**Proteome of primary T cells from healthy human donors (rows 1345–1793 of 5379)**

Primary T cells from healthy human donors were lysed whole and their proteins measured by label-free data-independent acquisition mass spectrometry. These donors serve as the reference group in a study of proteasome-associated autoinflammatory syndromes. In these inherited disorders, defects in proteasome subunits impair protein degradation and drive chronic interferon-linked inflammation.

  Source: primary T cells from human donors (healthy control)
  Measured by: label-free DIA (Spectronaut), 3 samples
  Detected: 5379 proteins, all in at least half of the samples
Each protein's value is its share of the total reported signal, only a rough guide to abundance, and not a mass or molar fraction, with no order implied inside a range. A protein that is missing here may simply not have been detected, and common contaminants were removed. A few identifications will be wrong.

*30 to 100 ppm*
symbol	name
AAK1	AP2-associated protein kinase 1
ABHD10	Palmitoyl-protein thioesterase ABHD10, mitochondrial
ABI1	Abl interactor 1
ABT1	Activator of basal transcription 1
ACADSB	Short/branched chain specific acyl-CoA dehydrogenase, mitochondrial
ACOT13	Acyl-coenzyme A thioesterase 13
ACTN1	Alpha-actinin-1
ACYP1	Acylphosphatase-1
ADA	Adenosine deaminase
AGFG1	Arf-GAP domain and FG repeat-containing protein 1
AGK	Acylglycerol kinase, mitochondrial
AHCYL2	Adenosylhomocysteinase 3
ALDH16A1	Aldehyde dehydrogenase family 16 member A1
ALDH6A1	Methylmalonate-semialdehyde/malonate-semialdehyde dehydrogenase [acylating], mitochondrial
ALG5	Dolichyl-phosphate beta-glucosyltransferase
AP1B1	AP-1 complex subunit beta-1
AP1G2	AP-1 complex subunit gamma-like 2
AP2M1	AP-2 complex subunit mu
APOBR	Apolipoprotein B receptor
APOL3	Apolipoprotein L3
AQR	RNA helicase aquarius
ARHGAP4	Rho GTPase-activating protein 4
ARHGAP9	Rho GTPase-activating protein 9
ARHGEF2	Rho guanine nucleotide exchange factor 2
ARL6IP4	ADP-ribosylation factor-like protein 6-interacting protein 4
ASF1A	Histone chaperone ASF1A
ASMTL	Probable bifunctional dTTP/UTP pyrophosphatase/methyltransferase protein
ASNS	Asparagine synthetase [glutamine-hydrolyzing]
ATP5MJ	ATP synthase F(0) complex subunit j, mitochondrial
ATP6V1E1	V-type proton ATPase subunit E 1
ATXN10	Ataxin-10
BAG6	Large proline-rich protein BAG6
BAZ1B	Tyrosine-protein kinase BAZ1B
BCAT2	Branched-chain-amino-acid aminotransferase, mitochondrial
BCCIP	BRCA2 and CDKN1A-interacting protein
BCL2L1	Bcl-2-like protein 1
BCL7C	B-cell CLL/lymphoma 7 protein family member C
BLMH	Bleomycin hydrolase
BPNT1	3'(2'),5'-bisphosphate nucleotidase 1
BRD4	Bromodomain-containing protein 4
BROX	BRO1 domain-containing protein BROX
BST2	Bone marrow stromal antigen 2
BTF3L4	Transcription factor BTF3 homolog 4
BUD13	BUD13 homolog
C19orf53	Leydig cell tumor 10 kDa protein homolog
CBX1	Chromobox protein homolog 1
CCAR1	Cell division cycle and apoptosis regulator protein 1
CCDC124	Coiled-coil domain-containing protein 124
CCS	Copper chaperone for superoxide dismutase
CD2BP2	CD2 antigen cytoplasmic tail-binding protein 2
CD4	T-cell surface glycoprotein CD4
CD47	Leukocyte surface antigen CD47
CD81	CD81 antigen
CD8A	T-cell surface glycoprotein CD8 alpha chain
CDC5L	Cell division cycle 5-like protein
CDC73	Parafibromin
CDK11B	Cyclin-dependent kinase 11B
CDK2	Cyclin-dependent kinase 2
CDK5RAP3	CDK5 regulatory subunit-associated protein 3
CDS2	Phosphatidate cytidylyltransferase 2
CFAP20	Cilia- and flagella-associated protein 20
CHCHD2P9/CHCHD2	Putative coiled-coil-helix-coiled-coil-helix domain-containing protein CHCHD2P9, mitochondrial
CHERP	Calcium homeostasis endoplasmic reticulum protein
CHMP2A	Charged multivesicular body protein 2a
CIRBP	Cold-inducible RNA-binding protein
CISD1	CDGSH iron-sulfur domain-containing protein 1
CISD2	CDGSH iron-sulfur domain-containing protein 2
CKAP5	Cytoskeleton-associated protein 5
CNTNAP4	Contactin-associated protein-like 4
COPS2	COP9 signalosome complex subunit 2
COPS5	COP9 signalosome complex subunit 5
COPS6	COP9 signalosome complex subunit 6
CPPED1	Serine/threonine-protein phosphatase CPPED1
CPSF7	Cleavage and polyadenylation specificity factor subunit 7
CREB1	Cyclic AMP-responsive element-binding protein 1
CRLF3	Cytokine receptor-like factor 3
CRYBG1	Beta/gamma crystallin domain-containing protein 1
CSNK2B	Casein kinase II subunit beta
CSTF3	Cleavage stimulation factor subunit 3
CTSA	Lysosomal protective protein
CTSZ	Cathepsin Z
CUL1	Cullin-1
CUL4A	Cullin-4A
CUTA	Protein CutA
CYBC1	Cytochrome b-245 chaperone 1
DCXR	L-xylulose reductase
DDB2	DNA damage-binding protein 2
DDRGK1	DDRGK domain-containing protein 1
DDX18	ATP-dependent RNA helicase DDX18
DDX24	ATP-dependent RNA helicase DDX24
DIS3	Exosome complex exonuclease RRP44
DKC1	H/ACA ribonucleoprotein complex subunit DKC1
DNAJA2	DnaJ homolog subfamily A member 2
DNAJC7	DnaJ homolog subfamily C member 7
DNM1L	Dynamin-1-like protein
DNPEP	Aspartyl aminopeptidase
DPM3	Dolichol-phosphate mannosyltransferase subunit 3
DPY30	Protein dpy-30 homolog
DR1	Protein Dr1
DRG1	Developmentally-regulated GTP-binding protein 1
DRG2	Developmentally-regulated GTP-binding protein 2
DTYMK	Thymidylate kinase
DYNLRB1	Dynein light chain roadblock-type 1
EBNA1BP2	Probable rRNA-processing protein EBP2
ECHDC1	Ethylmalonyl-CoA decarboxylase
EDC4	Enhancer of mRNA-decapping protein 4
EEF1E1	Eukaryotic translation elongation factor 1 epsilon-1
EIF2A	Eukaryotic translation initiation factor 2A
EIF3F	Eukaryotic translation initiation factor 3 subunit F
EIF4G3	Eukaryotic translation initiation factor 4 gamma 3
EIF5	Eukaryotic translation initiation factor 5
EIF5B	Eukaryotic translation initiation factor 5B
ELF1	ETS-related transcription factor Elf-1
ELMO2	Engulfment and cell motility protein 2
EMC1	ER membrane protein complex subunit 1
ENTPD1	Ectonucleoside triphosphate diphosphohydrolase 1
EPB41	Protein 4.1
EPS15	Epidermal growth factor receptor substrate 15
EPS15L1	Epidermal growth factor receptor substrate 15-like 1
ERG28	Ergosterol biosynthetic protein 28 homolog
ETFDH	Electron transfer flavoprotein-ubiquinone oxidoreductase, mitochondrial
ETS1	Protein C-ets-1
EXOC1	Exocyst complex component 1
EXOSC10	Exosome complex component 10
EXOSC6	Exosome complex component MTR3
FAM136A	Protein FAM136A
FAM50A	Protein FAM50A
FAM98A	Protein FAM98A
FAS	Tumor necrosis factor receptor superfamily member 6
FIS1	Mitochondrial fission 1 protein
FKBP11	Peptidyl-prolyl cis-trans isomerase FKBP11
FLOT1	Flotillin-1
FRG1	Protein FRG1
FUBP3	Far upstream element-binding protein 3
GABARAPL2	Gamma-aminobutyric acid receptor-associated protein-like 2
GABPA	GA-binding protein alpha chain
GAR1	H/ACA ribonucleoprotein complex subunit 1
GATAD2B	Transcriptional repressor p66-beta
GATD3	Glutamine amidotransferase-like class 1 domain-containing protein 3, mitochondrial
GBP5	Guanylate-binding protein 5
GEMIN5	Gem-associated protein 5
GHITM	Growth hormone-inducible transmembrane protein
GIMAP5	GTPase IMAP family member 5
GLG1	Golgi apparatus protein 1
GLYR1	Cytokine-like nuclear factor N-PAC
GMIP	GEM-interacting protein
GMPPA	Mannose-1-phosphate guanylyltransferase regulatory subunit alpha
GMPPB	Mannose-1-phosphate guanylyltransferase catalytic subunit beta
GNLY	Granulysin
GOLPH3L	Golgi phosphoprotein 3-like
GORASP2	Golgi reassembly-stacking protein 2
GPS1	COP9 signalosome complex subunit 1
GRHPR	Glyoxylate reductase/hydroxypyruvate reductase
GSDMD	Gasdermin-D
H1-3	Histone H1.3
HACD3	Very-long-chain (3R)-3-hydroxyacyl-CoA dehydratase 3
HDLBP	Vigilin
HEATR1	HEAT repeat-containing protein 1
HEXA	Beta-hexosaminidase subunit alpha
HIBADH	3-hydroxyisobutyrate dehydrogenase, mitochondrial
HLA-DPB1	HLA class II histocompatibility antigen, DP beta 1 chain
HNRNPLL	Heterogeneous nuclear ribonucleoprotein L-like
HPCAL1	Hippocalcin-like protein 1
HSP90AB4P	Putative heat shock protein HSP 90-beta 4
IARS2	Isoleucine--tRNA ligase, mitochondrial
IDE	Insulin-degrading enzyme
IDH3B	Isocitrate dehydrogenase [NAD] subunit beta, mitochondrial
IFITM2	Interferon-induced transmembrane protein 2
IL2RG	Cytokine receptor common subunit gamma
ILK	Scaffold protein ILK
IPO7	Importin-7
ISG20	Interferon-stimulated gene 20 kDa protein
IST1	IST1 homolog
ITGA4	Integrin alpha-4
IVD	Isovaleryl-CoA dehydrogenase, mitochondrial
KGD4	Alpha-ketoglutarate dehydrogenase component 4
KIF2C	Kinesin-like protein KIF2C
KIF3A	Kinesin-like protein KIF3A
KLC1	Kinesin light chain 1
KPNA2	Importin subunit alpha-1
KPNA6	Importin subunit alpha-7
KTN1	Kinectin
KYAT3	Kynurenine--oxoglutarate transaminase 3
LANCL1	Glutathione S-transferase LANCL1
LARP1	La-related protein 1
LIMA1	LIM domain and actin-binding protein 1
LRRC40	Leucine-rich repeat-containing protein 40
LRRC8C	Volume-regulated anion channel subunit LRRC8C
LUC7L3	Luc7-like protein 3
M6PR	Cation-dependent mannose-6-phosphate receptor
MAP2K2	Dual specificity mitogen-activated protein kinase kinase 2
MAP4K1	Mitogen-activated protein kinase kinase kinase kinase 1
MAP7D1	MAP7 domain-containing protein 1
MAPK14	Mitogen-activated protein kinase 14
MAPK3	Mitogen-activated protein kinase 3
MICAL1	[F-actin]-monooxygenase MICAL1
MIEN1	Migration and invasion enhancer 1
MOGS	Mannosyl-oligosaccharide glucosidase
MRE11	Double-strand break repair protein MRE11
MRPL54	Large ribosomal subunit protein mL54
MRPS22	Small ribosomal subunit protein mS22
MSH2	DNA mismatch repair protein Msh2
MTAP	S-methyl-5'-thioadenosine phosphorylase
MTREX	Exosome RNA helicase MTR4
MVD	Diphosphomevalonate decarboxylase
MYBBP1A	Myb-binding protein 1A
MYG1	MYG1 exonuclease
MYO18A	Unconventional myosin-XVIIIa
MZB1	Marginal zone B- and B1-cell-specific protein
NAA50	N-alpha-acetyltransferase 50
NCAPH	Condensin complex subunit 2
NCBP1	Nuclear cap-binding protein subunit 1
NDRG1	Protein NDRG1
NDUFA12	NADH dehydrogenase [ubiquinone] 1 alpha subcomplex subunit 12
NDUFA5	NADH dehydrogenase [ubiquinone] 1 alpha subcomplex subunit 5
NDUFA9	NADH dehydrogenase [ubiquinone] 1 alpha subcomplex subunit 9, mitochondrial
NDUFAB1	Acyl carrier protein, mitochondrial
NDUFB10	NADH dehydrogenase [ubiquinone] 1 beta subcomplex subunit 10
NDUFB4	NADH dehydrogenase [ubiquinone] 1 beta subcomplex subunit 4
NDUFB6	NADH dehydrogenase [ubiquinone] 1 beta subcomplex subunit 6
NDUFS2	NADH dehydrogenase [ubiquinone] iron-sulfur protein 2, mitochondrial
NDUFS7	NADH dehydrogenase [ubiquinone] iron-sulfur protein 7, mitochondrial
NDUFS8	NADH dehydrogenase [ubiquinone] iron-sulfur protein 8, mitochondrial
NDUFV1	NADH dehydrogenase [ubiquinone] flavoprotein 1, mitochondrial
NDUFV2	NADH dehydrogenase [ubiquinone] flavoprotein 2, mitochondrial
NEBL	Nebulette
NELFB	Negative elongation factor B
NFATC2	Nuclear factor of activated T-cells, cytoplasmic 2
NFKB2	Nuclear factor NF-kappa-B p100 subunit
NIPSNAP2	Protein NipSnap homolog 2
NKRF	NF-kappa-B-repressing factor
NME3	Nucleoside diphosphate kinase 3
NMI	N-myc-interactor
NOLC1	Nucleolar and coiled-body phosphoprotein 1
NOMO1	BOS complex subunit NOMO1
NOP16	Nucleolar protein 16
NPLOC4	Nuclear protein localization protein 4 homolog
NSUN2	RNA cytosine C(5)-methyltransferase NSUN2
NUCB1	Nucleobindin-1
NUCB2	Nucleobindin-2
NUP153	Nuclear pore complex protein Nup153
NUP155	Nuclear pore complex protein Nup155
NUP50	Nuclear pore complex protein Nup50
NUP54	Nucleoporin p54
NUP98	Nuclear pore complex protein Nup98-Nup96
NUSAP1	Nucleolar and spindle-associated protein 1
OAS3	2'-5'-oligoadenylate synthase 3
OCIAD1	OCIA domain-containing protein 1
OGFR	Opioid growth factor receptor
OPA1	Dynamin-like GTPase OPA1, mitochondrial
OSBP	Oxysterol-binding protein 1
PABPC4	Polyadenylate-binding protein 4
PACSIN2	Protein kinase C and casein kinase substrate in neurons protein 2
PAG1	Phosphoprotein associated with glycosphingolipid-enriched microdomains 1
PARVG	Gamma-parvin
PCK2	Phosphoenolpyruvate carboxykinase [GTP], mitochondrial
PCNT	Pericentrin
PDCD6	Programmed cell death protein 6
PDS5A	Sister chromatid cohesion protein PDS5 homolog A
PDS5B	Sister chromatid cohesion protein PDS5 homolog B
PEF1	Peflin
PELO	Protein pelota homolog
PES1	Pescadillo homolog
PFAS	Phosphoribosylformylglycinamidine synthase
PGRMC1	Membrane-associated progesterone receptor component 1
PIGS	GPI-anchor transamidase component PIGS
PIK3CD	Phosphatidylinositol 4,5-bisphosphate 3-kinase catalytic subunit delta isoform
PIK3R1	Phosphatidylinositol 3-kinase regulatory subunit alpha
PIP4K2B	Phosphatidylinositol 5-phosphate 4-kinase type-2 beta
PIP4K2C	Phosphatidylinositol 5-phosphate 4-kinase type-2 gamma
PKN1	Serine/threonine-protein kinase N1
PLCG1	1-phosphatidylinositol 4,5-bisphosphate phosphodiesterase gamma-1
PLEK	Pleckstrin
PLGRKT	Plasminogen receptor (KT)
PML	Protein PML
PMPCA	Mitochondrial-processing peptidase subunit alpha
PMPCB	Mitochondrial-processing peptidase subunit beta
PMVK	Phosphomevalonate kinase
POLA1	DNA polymerase alpha catalytic subunit
POLDIP3	Polymerase delta-interacting protein 3
POLR2A	DNA-directed RNA polymerase II subunit RPB1
POLR2E	DNA-directed RNA polymerases I, II, and III subunit RPABC1
PPCS	Phosphopantothenate--cysteine ligase
PPIF	Peptidyl-prolyl cis-trans isomerase F, mitochondrial
PPIL1	Peptidyl-prolyl cis-trans isomerase-like 1
PPIL3	Peptidyl-prolyl cis-trans isomerase-like 3
PPP1R9B	Neurabin-2
PPP4C	Serine/threonine-protein phosphatase 4 catalytic subunit
PPP6C	Serine/threonine-protein phosphatase 6 catalytic subunit
PREB	Guanine nucleotide-exchange factor SEC12
PREX1	Phosphatidylinositol 3,4,5-trisphosphate-dependent Rac exchanger 1 protein
PRKACB	cAMP-dependent protein kinase catalytic subunit beta
PRKAR2A	cAMP-dependent protein kinase type II-alpha regulatory subunit
PRPF3	U4/U6 small nuclear ribonucleoprotein Prp3
PRPF38A	Pre-mRNA-splicing factor 38A
PRPF4	U4/U6 small nuclear ribonucleoprotein Prp4
PRPF40A	Pre-mRNA-processing factor 40 homolog A
PSMB6	Proteasome subunit beta type-6
PSMB7	Proteasome subunit beta type-7
PSMC4	26S proteasome regulatory subunit 6B
PSMD9	26S proteasome non-ATPase regulatory subunit 9
PSMF1	Proteasome inhibitor PI31 subunit
PTBP3	Polypyrimidine tract-binding protein 3
PTRHD1	Putative peptidyl-tRNA hydrolase PTRHD1
PUDP	Pseudouridine-5'-phosphatase
PYGB	Glycogen phosphorylase, brain form
PYHIN1	Pyrin and HIN domain-containing protein 1
Q6ZSR9	Uncharacterized protein FLJ45252
RAB18	Ras-related protein Rab-18
RAB5B	Ras-related protein Rab-5B
RABL6	Rab-like protein 6
RALA	Ras-related protein Ral-A
RASSF2	Ras association domain-containing protein 2
RBM17	Splicing factor 45
RBM26	RNA-binding protein 26
RBM4B	RNA-binding protein 4B
RELA	Transcription factor p65
RFC3	Replication factor C subunit 3
RFC4	Replication factor C subunit 4
RMDN1	Regulator of microtubule dynamics protein 1
RNMT	mRNA cap guanine-N(7) methyltransferase
RO60	RNA-binding protein RO60
RPL30	Large ribosomal subunit protein eL30
RPRD1B	Regulation of nuclear pre-mRNA domain-containing protein 1B
RPS6KA5	Ribosomal protein S6 kinase alpha-5
RRM1	Ribonucleoside-diphosphate reductase large subunit
RTF1	RNA polymerase-associated protein RTF1 homolog
RTN3	Reticulon-3
RTTN	Rotatin
RUNX3	Runt-related transcription factor 3
S100P	Protein S100-P
SAFB	Scaffold attachment factor B1
SAP18	Histone deacetylase complex subunit SAP18
SAR1B	Small COPII coat GTPase SAR1B
SART1	U4/U6.U5 tri-snRNP-associated protein 1
SCAMP3	Secretory carrier-associated membrane protein 3
SCFD1	Sec1 family domain-containing protein 1
SEC13	Protein SEC13 homolog
SEPHS1	Selenide, water dikinase 1
SERPINB6	Serpin B6
SGTA	Small glutamine-rich tetratricopeptide repeat-containing protein alpha
SH2D1A	SH2 domain-containing protein 1A
SH2D2A	SH2 domain-containing protein 2A
SH3GLB1	Endophilin-B1
SH3GLB2	Endophilin-B2
SHMT1	Serine hydroxymethyltransferase, cytosolic
SKAP1	Src kinase-associated phosphoprotein 1
SLC16A3	Monocarboxylate transporter 4
SLC1A4	Neutral amino acid transporter A
SLC1A5	Neutral amino acid transporter B(0)
SLC25A12	Electrogenic aspartate/glutamate antiporter SLC25A12, mitochondrial
SLC27A2	Long-chain fatty acid transport protein 2
SLC2A1	Solute carrier family 2, facilitated glucose transporter member 1
SLC7A5	Large neutral amino acids transporter small subunit 1
SLIRP	SRA stem-loop-interacting RNA-binding protein, mitochondrial
SMARCB1	SWI/SNF-related matrix-associated actin-dependent regulator of chromatin subfamily B member 1
SMARCC1	SWI/SNF complex subunit SMARCC1
SMARCC2	SWI/SNF complex subunit SMARCC2
SMARCE1	SWI/SNF-related matrix-associated actin-dependent regulator of chromatin subfamily E member 1
SMCHD1	Structural maintenance of chromosomes flexible hinge domain-containing protein 1
SMNDC1	Survival of motor neuron-related-splicing factor 30
SMU1	WD40 repeat-containing protein SMU1
SNAP23	Synaptosomal-associated protein 23
SNAP29	Synaptosomal-associated protein 29
SNRNP27	U4/U6.U5 small nuclear ribonucleoprotein 27 kDa protein
SNRNP40	U5 small nuclear ribonucleoprotein 40 kDa protein
SNX17	Sorting nexin-17
SNX3	Sorting nexin-3
SNX5	Sorting nexin-5
SOD2	Superoxide dismutase [Mn], mitochondrial
SON	Protein SON
SORL1	Sortilin-related receptor
SOS1	Son of sevenless homolog 1
SP100	Nuclear autoantigen Sp-100
SPATS2L	SPATS2-like protein
SRP54	Signal recognition particle subunit SRP54
SRP72	Signal recognition particle subunit SRP72
SRPK1	SRSF protein kinase 1
SRRM1	Serine/arginine repetitive matrix protein 1
STAG2	Cohesin subunit SA-2
STK24	Serine/threonine-protein kinase 24
STK38	Serine/threonine-protein kinase 38
STK39	STE20/SPS1-related proline-alanine-rich protein kinase
STRIP1	Striatin-interacting protein 1
STRN	Striatin
STT3B	Dolichyl-diphosphooligosaccharide--protein glycosyltransferase subunit STT3B
STXBP3	Syntaxin-binding protein 3
SUCLA2	Succinate--CoA ligase [ADP-forming] subunit beta, mitochondrial
SUPT5H	Transcription elongation factor SPT5
SYNJ2BP	Synaptojanin-2-binding protein
SYPL1	Synaptophysin-like protein 1
TANGO6	Transport and Golgi organization protein 6 homolog
TBK1	Serine/threonine-protein kinase TBK1
TBL1X	F-box-like/WD repeat-containing protein TBL1X
TCERG1	Transcription elongation regulator 1
TERF2IP	Telomeric repeat-binding factor 2-interacting protein 1
TFAM	Transcription factor A, mitochondrial
TFG	Protein TFG
TFRC	Transferrin receptor protein 1
THEMIS	Protein THEMIS
THOP1	Thimet oligopeptidase
THUMPD1	THUMP domain-containing protein 1
TIMM44	Mitochondrial import inner membrane translocase subunit TIM44
TM9SF3	Transmembrane 9 superfamily member 3
TMCO1	Calcium load-activated calcium channel
TMEM126A	Transmembrane protein 126A
TMEM205	Transmembrane protein 205
TMEM30A	Cell cycle control protein 50A
TMEM43	Transmembrane protein 43
TNPO3	Transportin-3
TOMM34	Mitochondrial import receptor subunit TOM34
TOMM5	Mitochondrial import receptor subunit TOM5 homolog
TOMM70	Mitochondrial import receptor subunit TOM70
TRABD	TraB domain-containing protein
TRB	T cell receptor beta chain MC.7.G5
TRPV2	Transient receptor potential cation channel subfamily V member 2
TSG101	Tumor susceptibility gene 101 protein
TTLL12	Tubulin--tyrosine ligase-like protein 12
U2AF1	Splicing factor U2AF 35 kDa subunit
U2SURP	U2 snRNP-associated SURP motif-containing protein
UBA3	NEDD8-activating enzyme E1 catalytic subunit
UBA5	Ubiquitin-like modifier-activating enzyme 5
UBE2L6	Ubiquitin/ISG15-conjugating enzyme E2 L6
UBR4	E3 ubiquitin-protein ligase UBR4
UFD1	Ubiquitin recognition factor in ER-associated degradation protein 1
UFL1	E3 UFM1-protein ligase 1
UGDH	UDP-glucose 6-dehydrogenase
UMPS	Uridine 5'-monophosphate synthase
UNC13D	Protein unc-13 homolog D
UNC45A	Protein unc-45 homolog A
UPP1	Uridine phosphorylase 1
UQCRQ	Cytochrome b-c1 complex subunit 8
USP39	Ubiquitin carboxyl-terminal hydrolase 39
VAMP2	Vesicle-associated membrane protein 2
VAMP8	Vesicle-associated membrane protein 8
VAV1	Proto-oncogene vav
VPS13C	Intermembrane lipid transfer protein VPS13C
VPS26A	Vacuolar protein sorting-associated protein 26A
VPS26B	Vacuolar protein sorting-associated protein 26B
WBP11	WW domain-binding protein 11
WDR82	WD repeat-containing protein 82
XPOT	Exportin-T
XRN2	5'-3' exoribonuclease 2
YBX3	Y-box-binding protein 3
YKT6	Synaptobrevin homolog YKT6
YTHDF3	YTH domain-containing family protein 3
ZC3H11A	Zinc finger CCCH domain-containing protein 11A
ZC3H15	Zinc finger CCCH domain-containing protein 15
ZRANB2	Zinc finger Ran-binding domain-containing protein 2